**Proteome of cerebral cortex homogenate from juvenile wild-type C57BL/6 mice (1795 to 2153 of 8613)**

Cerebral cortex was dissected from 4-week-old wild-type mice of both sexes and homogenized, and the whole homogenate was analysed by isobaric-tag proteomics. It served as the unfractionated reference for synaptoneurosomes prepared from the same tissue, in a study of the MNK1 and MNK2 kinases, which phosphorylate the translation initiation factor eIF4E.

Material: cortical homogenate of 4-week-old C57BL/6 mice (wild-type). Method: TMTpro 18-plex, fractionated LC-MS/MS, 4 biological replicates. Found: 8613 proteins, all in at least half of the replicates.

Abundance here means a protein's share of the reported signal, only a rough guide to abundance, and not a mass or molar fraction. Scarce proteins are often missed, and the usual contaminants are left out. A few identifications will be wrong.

  Adsl	0.015%
  Mtnd4	0.015%
  Elavl3	0.015%
  Fnbp1l	0.015%
  Plcd1	0.015%
  Nova2	0.015%
  Tfg	0.015%
  Ampd3	0.015%
  Lrpap1	0.015%
  Sema7a	0.015%
  Igf2r	0.015%
  Pycr2	0.015%
  Shmt2	0.015%
  Tmpo	0.015%
  Purb	0.015%
  Ubr1	0.015%
  Pcp4	0.015%
  Psmb7	0.015%
  Snap29	0.015%
  Tollip	0.015%
  Fnbp1	0.015%
  Rpl15	0.015%
  Map4k4	0.015%
  Pgls	0.015%
  Gpcpd1	0.015%
  Dynll2	0.015%
  Ildr2	0.015%
  Ubr3	0.015%
  Inpp5f	0.015%
  Naa35	0.015%
  Pdk3	0.015%
  Scn1a	0.015%
  Prmt5	0.015%
  Trim32	0.015%
  Cenpv	0.015%
  Rabl6	0.015%
  Aldh4a1	0.015%
  Fyn	0.015%
  Nop56	0.015%
  Ddx19a	0.015%
  Epb41	0.015%
  Srpk2	0.015%
  Tbcb	0.015%
  Sod1	0.015%
  Csnk2a2	0.015%
  Slc39a10	0.015%
  Klc2	0.015%
  Herc4	0.015%
  Aldh1l2	0.015%
  Padi2	0.015%
  C2cd5	0.015%
  Polr2b	0.015%
  Erp29	0.015%
  Acad8	0.015%
  Gldc	0.015%
  Naxd	0.015%
  Prpsap2	0.015%
  Vps18	0.015%
  Elmo1	0.015%
  Flad1	0.015%
  Vwa5a	0.015%
  Gas7	0.015%
  Clvs1	0.015%
  Prr36	0.015%
  Timm44	0.015%
  Src	0.015%
  Vat1l	0.015%
  Ube4a	0.015%
  Srsf2	0.015%
  Csmd2	0.015%
  Cbr3	0.015%
  Fn3krp	0.015%
  Pdzd8	0.015%
  Otud7a	0.015%
  Prodh	0.015%
  Traf3	0.015%
  Jak1	0.015%
  Fam120c	0.015%
  Bckdha	0.015%
  Gpsm1	0.015%
  Ubl4a	0.015%
  Ewsr1	0.015%
  Exoc6	0.015%
  Phkb	0.015%
  Ptprf	0.015%
  Cnnm1	0.015%
  Ermn	0.015%
  Lnpep	0.015%
  Slc6a11	0.015%
  Rab10	0.015%
  Fgf12	0.015%
  Prxl2a	0.015%
  Nmt2	0.015%
  Csnk2b	0.015%
  Papss1	0.015%
  Nectin1	0.015%
  Kifap3	0.015%
  Hnrnpab	0.015%
  Capn1	0.015%
  Ccdc47	0.015%
  Rab3b	0.015%
  Kcnq2	0.015%
  Arl8b	0.015%
  Snx4	0.014%
  Mtmr2	0.014%
  Rasgrp2	0.014%
  Mpp3	0.014%
  Rasa1	0.014%
  Etf1	0.014%
  Tm9sf2	0.014%
  Slc27a1	0.014%
  Nmral1	0.014%
  Gnas	0.014%
  Ephb2	0.014%
  Lama4	0.014%
  Elp2	0.014%
  Ltn1	0.014%
  Clptm1	0.014%
  Kpna3	0.014%
  Rgs7	0.014%
  Ptbp2	0.014%
  Fam98b	0.014%
  Eif3h	0.014%
  Gdap1l1	0.014%
  Rpl12	0.014%
  Cdv3	0.014%
  Supt16h	0.014%
  Hdhd2	0.014%
  Anapc1	0.014%
  Mtx2	0.014%
  Api5	0.014%
  Washc2	0.014%
  Rpl30	0.014%
  Nck1	0.014%
  Pgrmc1	0.014%
  Cadm4	0.014%
  Ptcd3	0.014%
  Smpd3	0.014%
  Rab18	0.014%
  Magi3	0.014%
  Nhsl2	0.014%
  Bag5	0.014%
  Pcbp1	0.014%
  Snw1	0.014%
  Clpx	0.014%
  Ube2n	0.014%
  Rpl32	0.014%
  Atat1	0.014%
  Prrc2b	0.014%
  Mast3	0.014%
  Snx27	0.014%
  Dnajc7	0.014%
  Arpc5l	0.014%
  Plpbp	0.014%
  Rnf14	0.014%
  Tbk1	0.014%
  Cmpk2	0.014%
  Prkar1b	0.014%
  Spta1	0.014%
  Pdpr	0.014%
  Hadh	0.014%
  Xrn1	0.014%
  Gfpt1	0.014%
  Golga4	0.014%
  Chordc1	0.014%
  Ica1	0.014%
  Hibadh	0.014%
  Q8C3W1, Uncharacterized protein C1orf198 homolog	0.014%
  Sestd1	0.014%
  Gpc4	0.014%
  Tp53bp1	0.014%
  Dcaf7	0.014%
  Als2	0.014%
  Mia2	0.014%
  Mpc2	0.014%
  Ppp2r5e	0.014%
  Snx12	0.014%
  Eif3j1/Eif3j2	0.014%
  Mark3	0.014%
  Psmd5	0.014%
  Washc4	0.014%
  Acot2	0.014%
  L2hgdh	0.014%
  Mtmr7	0.014%
  Ppp2r5a	0.014%
  Rgs14	0.014%
  Nebl	0.014%
  Rab5c	0.014%
  Wdr13	0.014%
  Cavin1	0.014%
  Impdh2	0.014%
  Slc22a23	0.014%
  Strbp	0.014%
  Dnajb4	0.014%
  Chmp5	0.014%
  Metap2	0.014%
  Uchl3/Uchl4	0.014%
  Lrrc59	0.014%
  Sri	0.014%
  Thy1	0.014%
  Lmtk3	0.014%
  Tmed2	0.014%
  Prpf6	0.014%
  Plcb3	0.014%
  Supv3l1	0.014%
  Abcf1	0.014%
  Cops6	0.014%
  Dgkg	0.014%
  Mpdz	0.014%
  Cox6b1	0.014%
  Vps33a	0.014%
  Gba2	0.014%
  Fkbp5	0.014%
  Mif	0.014%
  Fga	0.014%
  Cc2d1a	0.014%
  Fmr1	0.014%
  Copg2	0.014%
  Fgg	0.014%
  Mcts1	0.014%
  Pcyox1	0.014%
  Daam2	0.014%
  Ipo4	0.014%
  Fkbp15	0.014%
  Epg5	0.014%
  Fundc2	0.014%
  Psmb1	0.014%
  Ralgapb	0.014%
  Ak4	0.014%
  Rps6ka5	0.014%
  Pikfyve	0.014%
  Sfxn5	0.014%
  Eml2	0.014%
  Eif3i	0.014%
  Cpne2	0.014%
  Ppfia4	0.014%
  Aldh9a1	0.014%
  Czib	0.014%
  Hsd17b12	0.014%
  Nmt1	0.014%
  Wipi2	0.014%
  Eif3d	0.014%
  Lxn	0.014%
  Omg	0.014%
  Efr3a	0.014%
  Abl2	0.014%
  Hebp1	0.014%
  Ttbk1	0.014%
  Fxr2	0.014%
  Sart1	0.014%
  Mtch2	0.014%
  Tmod1	0.014%
  Mta1	0.013%
  Kcna1	0.013%
  Amer2	0.013%
  Abhd12	0.013%
  Smg1	0.013%
  Mlec	0.013%
  Mcf2l	0.013%
  Fkbp3	0.013%
  Vps33b	0.013%
  Gga3	0.013%
  Wasl	0.013%
  Adcy2	0.013%
  Sf3a3	0.013%
  Sf1	0.013%
  Rpl7a	0.013%
  Qki	0.013%
  Itpa	0.013%
  Cobl	0.013%
  Cdc42	0.013%
  Clybl	0.013%
  Dnajb1	0.013%
  Farsa	0.013%
  Cotl1	0.013%
  Plekha6	0.013%
  Olfm1	0.013%
  Tex2	0.013%
  Bclaf1	0.013%
  Rpl11	0.013%
  Ppp1r12b	0.013%
  Btf3l4	0.013%
  Esyt2	0.013%
  Atg9a	0.013%
  Inpp5j	0.013%
  Ccdc22	0.013%
  Akr7a2	0.013%
  Appl2	0.013%
  Trip11	0.013%
  Ppp1r1b	0.013%
  Acaa1a/Acaa1b	0.013%
  Nhlrc2	0.013%
  Pitpnm3	0.013%
  Itgb1	0.013%
  Tra2b	0.013%
  Uba5	0.013%
  Rock1	0.013%
  Nufip2	0.013%
  Wbp11	0.013%
  Rpl26	0.013%
  Zfyve1	0.013%
  Arfip2	0.013%
  Fn1	0.013%
  Agfg1	0.013%
  Ilk	0.013%
  Clmn	0.013%
  Cald1	0.013%
  Sh3gl3	0.013%
  Nup155	0.013%
  Ufl1	0.013%
  Pdp1	0.013%
  Jakmip1	0.013%
  Eif3g	0.013%
  Eci1	0.013%
  Aqp4	0.013%
  Cyria	0.013%
  Bub3	0.013%
  Mtus2	0.013%
  Tpd52l2	0.013%
  Serpinh1	0.013%
  Myo1c	0.013%
  Sgtb	0.013%
  Ehd4	0.013%
  Slc25a1	0.013%
  Pcdh10	0.013%
  Stk24	0.013%
  Kif1b	0.013%
  Rps17	0.013%
  Sort1	0.013%
  Phpt1	0.013%
  Herc2	0.013%
  Npl	0.013%
  Pfdn1	0.013%
  Mark4	0.013%
  Ppp2r5c	0.013%
  Cryz	0.013%
  Sec24b	0.013%
  Vps28	0.013%
  Mras	0.013%
  Katnal1	0.013%
  Wasf3	0.013%
  Nup107	0.013%
  Sbf2	0.013%
  Cpne7	0.013%
  Znfx1	0.013%
  Syt3	0.013%
  Golga2	0.013%
  Micu3	0.013%
  Lzts3	0.013%
  Abca2	0.013%
  Sec16a	0.013%
  Tomm34	0.013%
  Pdcd10	0.013%
  Nbas	0.013%
  Nid2	0.013%
  Cntnap4	0.013%
  Ophn1	0.013%
  Mtmr9	0.013%
  Ncoa7	0.013%